Sus scrofa XP_013835339.1 voltage-dependent L-type calcium channel subunit beta-1 isoform X4

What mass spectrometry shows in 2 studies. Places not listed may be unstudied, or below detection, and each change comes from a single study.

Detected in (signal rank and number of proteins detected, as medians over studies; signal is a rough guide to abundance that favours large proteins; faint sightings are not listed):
triceps brachii muscle; rank 390 of 950 (1 study)
biceps femoris muscle; rank 410 of 910 (1 study)
skeletal muscle (thigh); rank 670 of 1700 (1 study)
skeletal muscle (upper arm); rank 690 of 1600 (1 study)
skeletal muscle; rank 750 of 1800 (2 studies, 670 to 830)

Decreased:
DMD exon 52 deletion vs wild type, 4 months old [skeletal muscle of domestic pigs]: 1.5× (n=4)